Title: Vibrio cholerae luxO hapR double knockout versus luxO knockout: whole-cell proteome (1 to 173 of 695)

Without luxO, Vibrio cholerae behaves as if at high cell density, with the master regulator HapR constantly active. Deleting hapR as well in this background shows which proteins depend on HapR. HapR activates genes such as type VI secretion and proteases, and represses biofilm (Vibrio polysaccharide) and virulence genes. Whole-cell proteomes were compared by TMT proteomics.

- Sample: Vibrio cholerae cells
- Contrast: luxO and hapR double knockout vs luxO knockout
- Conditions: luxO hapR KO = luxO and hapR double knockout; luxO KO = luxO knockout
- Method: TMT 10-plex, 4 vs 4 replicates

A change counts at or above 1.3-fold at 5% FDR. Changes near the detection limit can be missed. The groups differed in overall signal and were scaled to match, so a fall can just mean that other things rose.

Of 2189 proteins tested, 338 were higher and 357 lower in “luxO hapR KO” than in “luxO KO”.

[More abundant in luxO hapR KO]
- VC_1888 – Hemolysin-related protein	8x, 4/4 agree, q=2e-09
- VC_0928 – RbmA-like FnIII domain-containing protein	5.9x, 4/4 agree, q=5e-08
- VC_0918 – UDP-N-acetyl-D-mannosaminuronic acid dehydrogenase	5.5x, 4/4 agree, q=1e-08
- VC_0930 – Hemolysin-related protein	5.4x, 4/4 agree, q=4e-06
- VC_0880 – Efflux pump component MtrF	4.1x, 4/4 agree, q=1e-07
- VC_0917 – UDP-N-acetylglucosamine 2-epimerase	3.2x, 4/4 agree, q=1e-05
- VC_A0849 – Uncharacterized protein	3.2x, 4/4 agree, q=7e-07
- VC_0935 – Capsular polysaccharide synthesis enzyme CpsB	3.2x, 4/4 agree, q=1e-05
- VC_A0952 – Transcriptional regulator, LuxR family	3x, 4/4 agree, q=1e-06
- ompV – Outer membrane protein OmpV	2.9x, 4/4 agree, q=1e-07
- VC_0799 – Citrate lyase alpha chain	2.9x, 4/4 agree, q=0.0009
- VC_A0663 – Methyl-accepting chemotaxis protein	2.8x, 4/4 agree, q=4e-06
- VC_0937 – Exopolysaccharide biosynthesis protein, putative	2.8x, 4/4 agree, q=1e-06
- VC_0706 – Sigma-54 modulation protein, putative	2.8x, 4/4 agree, q=2e-08
- tcpP – Toxin coregulated pilus biosynthesis protein P	2.8x, 2/2 agree, q=0.0002
- VC_1579 – Enterobactin synthetase component F-related protein	2.7x, 4/4 agree, q=1e-07
- VC_0010 – Amino acid ABC transporter, periplasmic amino acid-binding portion	2.6x, 4/4 agree, q=1e-06
- VC_2037 – Na+/H+ antiporter	2.6x, 4/4 agree, q=7e-05
- VC_1577 – Lipid A biosynthesis lauroyl acyltransferase	2.6x, 4/4 agree, q=1e-06
- VC_0200 – Iron(III) compound receptor	2.6x, 4/4 agree, q=1e-06
- glpK – Glycerol kinase	2.5x, 4/4 agree, q=7e-08
- tcpH – Toxin coregulated pilus biosynthesis protein H	2.5x, 2/2 agree, q=0.0002
- VC_2212 – Fe3+-citrate ABC transporter substrate-binding protein	2.5x, 4/4 agree, q=6e-05
- VC_0018 – 16 kDa heat shock protein A	2.4x, 4/4 agree, q=5e-08
- VC_0972 – Porin, putative	2.4x, 4/4 agree, q=4e-07
- VC_0924 – CapK protein, putative	2.4x, 4/4 agree, q=2e-06
- VC_1077 – Uncharacterized protein	2.3x, 4/4 agree, q=3e-05
- VC_0936 – Polysaccharide export-related protein	2.3x, 4/4 agree, q=2e-06
- VC_0522 – Beta-ketoadipate enol-lactone hydrolase, putative	2.3x, 4/4 agree, q=8e-06
- VC_0927 – UDP-N-acetyl-D-mannosamine transferase	2.2x, 4/4 agree, q=1e-06
- VC_A0859 – Oxidoreductase, aldo/keto reductase 2 family	2.2x, 4/4 agree, q=9e-07
- VC_0687 – Carbon starvation protein A, putative	2.2x, 4/4 agree, q=7e-07
- VC_A0898 – 6-phosphogluconate dehydrogenase, decarboxylating	2.1x, 4/4 agree, q=1e-07
- VC_0925 – Polysaccharide biosynthesis protein, putative	2.1x, 4/4 agree, q=2e-05
- VC_1449 – Uncharacterized protein	2.1x, 4/4 agree, q=1e-05
- VC_0620 – Peptide ABC transporter, periplasmic peptide-binding protein	2x, 4/4 agree, q=1e-06
- zwf – Glucose-6-phosphate 1-dehydrogenase	2x, 4/4 agree, q=8e-07
- btuB – Vitamin B12 transporter BtuB	2x, 4/4 agree, q=3e-07
- dns – Extracellular deoxyribonuclease	2x, 4/4 agree, q=0.008
- VC_A0025 – Transporter, NadC family	2x, 4/4 agree, q=4e-05
- VC_2434 – Dehydrogenase	2x, 4/4 agree, q=0.0007
- VC_1467 – HTH cro/C1-type domain-containing protein	2x, 2/2 agree, q=0.008
- VC_1343 – Peptidase, M20A family	2x, 4/4 agree, q=0.0002
- fis – DNA-binding protein Fis	2x, 4/4 agree, q=0.0001
- VC_2739 – AsmA domain-containing protein	2x, 2/2 agree, q=0.001
- VC_A0010 – YibL family ribosome-associated protein	2x, 4/4 agree, q=7e-05
- VC_2484 – Long-chain-fatty-acid--CoA ligase, putative	2x, 2/2 agree, q=0.0007
- VC_A0843 – Glyceraldehyde 3-phosphate dehydrogenase	2x, 4/4 agree, q=2e-06
- VC_A0068 – Methyl-accepting chemotaxis protein	1.9x, 4/4 agree, q=5e-05
- rplW – Large ribosomal subunit protein uL23	1.9x, 4/4 agree, q=0.0002
- apt – Adenine phosphoribosyltransferase	1.8x, 4/4 agree, q=6e-05
- VC_A0242 – Hexulose-6-phosphate synthase SgbH, putative	1.8x, 4/4 agree, q=0.0002
- VC_1061 – Cysteine synthase/cystathionine beta-synthase family protein	1.8x, 4/4 agree, q=0.0004
- VC_2044 – Glutaredoxin	1.8x, 2/2 agree, q=0.0003
- VC_A0923 – Methyl-accepting chemotaxis protein	1.8x, 4/4 agree, q=2e-06
- VC_0617 – Peptide ABC transporter, ATP-binding protein	1.8x, 4/4 agree, q=2e-06
- VC_A0136 – Glycerophosphoryl diester phosphodiesterase	1.8x, 4/4 agree, q=1e-06
- pgl – 6-phosphogluconolactonase	1.8x, 4/4 agree, q=2e-05
- pyrD – Dihydroorotate dehydrogenase (quinone)	1.8x, 4/4 agree, q=2e-05
- rpmA – Large ribosomal subunit protein bL27	1.8x, 4/4 agree, q=2e-06
- VC_A0779 – DAO domain-containing protein	1.8x, 4/4 agree, q=3e-06
- rpmG – Large ribosomal subunit protein bL33	1.8x, 4/4 agree, q=0.0002
- norM – Multidrug resistance protein NorM	1.8x, 2/2 agree, q=0.0004
- VC_2637 – Peroxiredoxin family protein/glutaredoxin	1.8x, 4/4 agree, q=6e-06
- VC_1585 – Catalase	1.8x, 4/4 agree, q=0.0003
- VC_1890 – NADH dehydrogenase	1.8x, 4/4 agree, q=7e-07
- VC_0945 – UPF0250 protein VC_0945	1.8x, 4/4 agree, q=1e-06
- rplJ – Large ribosomal subunit protein uL10	1.7x, 4/4 agree, q=3e-05
- VC_2698 – Aspartate ammonia-lyase	1.7x, 4/4 agree, q=3e-06
- VC_A1063 – Ornithine decarboxylase, inducible	1.7x, 4/4 agree, q=0.0001
- rsfS – Ribosomal silencing factor RsfS	1.7x, 4/4 agree, q=6e-05
- rplM – Large ribosomal subunit protein uL13	1.7x, 4/4 agree, q=2e-05
- rpsH – Small ribosomal subunit protein uS8	1.7x, 4/4 agree, q=1e-06
- VC_0616 – Peptide ABC transporter, ATP-binding protein	1.7x, 4/4 agree, q=7e-06
- VC_2416 – 2`,3`-cyclic-nucleotide 2`-phosphodiesterase, putative	1.7x, 4/4 agree, q=8e-06
- VC_0926 – Aspartate-semialdehyde dehydrogenase	1.7x, 4/4 agree, q=1e-05
- tcpA – Toxin coregulated pilin	1.7x, 2/2 agree, q=0.005
- rpmB – Large ribosomal subunit protein bL28	1.7x, 4/4 agree, q=3e-06
- rplU – Large ribosomal subunit protein bL21	1.7x, 4/4 agree, q=6e-05
- rplA – Large ribosomal subunit protein uL1	1.7x, 4/4 agree, q=2e-06
- VC_0547 – Aspartokinase	1.7x, 4/4 agree, q=0.0009
- rpsD – Small ribosomal subunit protein uS4	1.7x, 4/4 agree, q=5e-07
- rplT – Large ribosomal subunit protein bL20	1.7x, 4/4 agree, q=2e-05
- rpsL – Small ribosomal subunit protein uS12	1.7x, 4/4 agree, q=9e-07
- VC_2647 – Transcriptional regulator	1.7x, 4/4 agree, q=0.0001
- rpsE – Small ribosomal subunit protein uS5	1.7x, 4/4 agree, q=1e-05

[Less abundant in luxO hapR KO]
- VC_A0689 – Phasin_2 domain-containing protein	12x, 4/4 agree, q=1e-07
- VC_A0883 – Non-hemolytic enterotoxin lytic component L1	9.5x, 4/4 agree, q=1e-07
- VC_1415 – Hcp protein	8x, 4/4 agree, q=5e-08
- VC_A0688 – Polyhydroxyalkanoic acid synthase	7.5x, 4/4 agree, q=7e-07
- VC_A0978 – Amino acid ABC transporter, periplasmic amino acid-binding protein, putative	6.2x, 4/4 agree, q=3e-07
- VC_1362 – Amino acid ABC transporter, periplasmic amino acid-binding protein	6x, 4/4 agree, q=8e-10
- VC_A0882 – Non-hemolytic enterotoxin lytic component L1	5.7x, 4/4 agree, q=1e-07
- VC_A0738 – TraF protein	5.4x, 4/4 agree, q=1e-07
- VC_A0877 – Hydrolase, putative	4.6x, 4/4 agree, q=1e-06
- VC_A0032 – Uncharacterized protein	4.5x, 4/4 agree, q=1e-06
- VC_A0881 – Inclusion body protein	4.5x, 4/4 agree, q=9e-07
- VC_A0690 – Acetyl-CoA acetyltransferase	4.4x, 4/4 agree, q=4e-05
- VC_A1092 – Methyl-accepting chemotaxis protein	4.4x, 4/4 agree, q=5e-08
- cheB3 – Protein-glutamate methylesterase/protein-glutamine glutaminase 3	4.3x, 4/4 agree, q=3e-07
- VC_A0813 – Aminopeptidase	4.3x, 4/4 agree, q=1e-06
- VC_1403 – Methyl-accepting chemotaxis protein	4.2x, 4/4 agree, q=4e-05
- cheR2 – Chemotaxis protein methyltransferase 2	4.1x, 4/4 agree, q=2e-07
- VC_A1087 – Anti-sigma F factor antagonist, putative	4.1x, 4/4 agree, q=6e-07
- VC_1402 – Purine-binding chemotaxis protein Chew, putative	4.1x, 4/4 agree, q=2e-06
- VC_2705 – Sodium/solute symporter, putative	4x, 4/4 agree, q=5e-07
- VC_1868 – Methyl-accepting chemotaxis protein	3.9x, 4/4 agree, q=5e-08
- VC_A0900 – Lactamase_B domain-containing protein	3.9x, 4/4 agree, q=7e-07
- VC_A1113 – Putrescine-binding periplasmic protein	3.8x, 4/4 agree, q=3e-07
- VC_A0031 – Methyl-accepting chemotaxis protein	3.8x, 4/4 agree, q=1e-07
- VC_0736 – Isocitrate lyase	3.8x, 4/4 agree, q=3e-06
- VC_1334 – Tricarboxylic transport TctC	3.7x, 4/4 agree, q=2e-07
- VC_A1033 – Extracellular solute-binding protein, putative	3.7x, 4/4 agree, q=3e-08
- VC_A1034 – Methyl-accepting chemotaxis protein	3.6x, 4/4 agree, q=1e-07
- tnaA – Tryptophanase	3.6x, 4/4 agree, q=3e-09
- katG – Catalase-peroxidase	3.6x, 4/4 agree, q=2e-07
- VC_0365 – Bacterioferritin	3.6x, 4/4 agree, q=4e-06
- VC_A0681 – 3'3'-cGAMP-specific phosphodiesterase 1	3.5x, 4/4 agree, q=1e-07
- VC_1603 – PBPb domain-containing protein	3.5x, 4/4 agree, q=5e-08
- VC_A0884 – Non-hemolytic enterotoxin lytic component L1	3.4x, 4/4 agree, q=0.0002
- VC_1398 – Chemotaxis protein CheY	3.3x, 4/4 agree, q=0.0002
- VC_A0155 – NADH dehydrogenase, putative	3.3x, 4/4 agree, q=2e-05
- crl – Sigma factor-binding protein Crl	3.2x, 4/4 agree, q=9e-06
- VC_1397 – Phosphorelay protein LuxU	3.2x, 4/4 agree, q=2e-07
- VC_A1088 – Methyl-accepting chemotaxis protein	3.2x, 4/4 agree, q=1e-06
- acsA – Acetyl-coenzyme A synthetase	3.2x, 4/4 agree, q=1e-06
- VC_1590 – Acetolactate synthase	3.1x, 4/4 agree, q=4e-07
- VC_1819 – Aldehyde dehydrogenase	3.1x, 4/4 agree, q=5e-08
- VC_1591 – Oxidoreductase, short-chain dehydrogenase/reductase family	3x, 4/4 agree, q=9e-07
- VC_A0268 – Methyl-accepting chemotaxis protein	3x, 4/4 agree, q=6e-05
- VC_A0639 – AcrA/AcrE family protein	2.9x, 4/4 agree, q=2e-06
- VC_A0691 – Acetoacetyl-CoA reductase	2.9x, 4/4 agree, q=3e-06
- hap – Hemagglutinin/proteinase	2.9x, 4/4 agree, q=5e-05
- VC_A0720 – Guanylate cyclase-related protein	2.9x, 4/4 agree, q=2e-06
- VC_A0071 – Phosphate transport system permease protein	2.8x, 4/4 agree, q=2e-05
- VC_1089 – Periplasmic binding protein-related protein	2.8x, 4/4 agree, q=5e-08
- VC_A1054 – NAD(P)-bd_dom domain-containing protein	2.7x, 4/4 agree, q=5e-08
- VC_1643 – Methyl-accepting chemotaxis protein	2.7x, 4/4 agree, q=1e-05
- cobB – NAD-dependent protein deacylase	2.7x, 4/4 agree, q=2e-06
- VC_1394 – Methyl-accepting chemotaxis protein	2.7x, 4/4 agree, q=0.0001
- VC_A0719 – Histidine kinase	2.6x, 4/4 agree, q=2e-05
- VC_1083 – CheC domain-containing protein	2.6x, 4/4 agree, q=1e-06
- VC_1248 – Methyl-accepting chemotaxis protein	2.6x, 4/4 agree, q=5e-08
- VC_1370 – GGDEF family protein	2.6x, 4/4 agree, q=2e-05
- VC_2008 – Pyruvate kinase	2.5x, 4/4 agree, q=5e-08
- VC_A0803 – Serine protease, putative	2.5x, 4/4 agree, q=5e-06
- VC_A0160 – Aromatic amino acid permease	2.5x, 4/4 agree, q=7e-06
- VC_A1095 – Phosphorelay protein LuxU	2.5x, 4/4 agree, q=1e-06
- VC_2507 – PINc domain-containing protein	2.5x, 4/4 agree, q=7e-07
- VC_1359 – Amino acid ABC transporter, ATP-binding protein	2.5x, 4/4 agree, q=2e-06
- VC_1710 – PAS/EAL family protein	2.4x, 4/4 agree, q=1e-06
- VC_A1086 – Response regulator	2.4x, 4/4 agree, q=5e-08
- VC_A0981 – PBPb domain-containing protein	2.4x, 4/4 agree, q=7e-05
- VC_A0931 – 3'3'-cGAMP-specific phosphodiesterase 3	2.4x, 4/4 agree, q=2e-06
- VC_2264 – UPF0325 protein VC_2264	2.4x, 4/4 agree, q=1e-06
- VC_A0645 – VOC domain-containing protein	2.4x, 4/4 agree, q=9e-07
- VC_2550 – Protein YtfJ	2.4x, 4/4 agree, q=5e-05
- VC_A0988 – Methyl-accepting chemotaxis protein	2.4x, 4/4 agree, q=2e-05
- VC_A0195 – OMP_b-brl domain-containing protein	2.4x, 4/4 agree, q=1e-06
- VC_A0965 – GGDEF family protein	2.3x, 4/4 agree, q=2e-05
- glgC2 – Glucose-1-phosphate adenylyltransferase 2	2.3x, 4/4 agree, q=3e-05
- VC_A1094 – Purine-binding chemotaxis protein CheW	2.3x, 2/2 agree, q=0.005
- VC_0697 – PilZ domain-containing protein	2.3x, 4/4 agree, q=1e-07
- VC_0089 – Cytochrome c551 peroxidase	2.3x, 4/4 agree, q=0.0001
- VC_0734 – Malate synthase	2.3x, 4/4 agree, q=5e-05
- VC_A0957 – Malate synthase-related protein	2.3x, 4/4 agree, q=0.0002
- VC_1549 – Glycerol-3-phosphate ABC transporter, periplasmic glycerol-3-phosphate-binding protein	2.3x, 4/4 agree, q=2e-05
- VC_A0848 – GGDEF family protein	2.3x, 4/4 agree, q=4e-05
- VC_1031 – Inosine monophosphate dehydrogenase-related protein	2.3x, 4/4 agree, q=1e-05
- VC_2161 – Methyl-accepting chemotaxis protein	2.3x, 4/4 agree, q=4e-07
- VC_A0080 – GGDEF family protein	2.2x, 4/4 agree, q=4e-07
- VC_1332 – DUF112 domain-containing protein	2.2x, 4/4 agree, q=0.0002
- VC_0142 – DUF4145 domain-containing protein	2.2x, 4/4 agree, q=2e-05

Biofilm proteins from the Vibrio polysaccharide region, including biosynthesis enzymes (VC_0917, VC_0918, VC_0935, VC_0937) and matrix proteins (VC_0928, VC_0930), and the virulence regulators TcpP and TcpH rise when hapR is removed, consistent with HapR acting as a repressor of biofilm and virulence genes. Hcp, the polyhydroxyalkanoate cluster and several chemotaxis receptors fall, marking them as HapR-dependent.